## ROHU_029285 (Ether-a-go-go-related gene potassium channel 1) in Labeo rohita [A0A498LZM8]

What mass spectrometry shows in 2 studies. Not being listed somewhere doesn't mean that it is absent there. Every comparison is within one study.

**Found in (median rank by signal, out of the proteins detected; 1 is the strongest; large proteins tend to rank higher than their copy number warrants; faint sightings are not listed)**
* kidney (Labeo rohita with Edwardsiella tarda) | #320 of 660 (1 study)
* kidney | #390 of 820 (1 study)
* intestine | #690 of 2000 (1 study)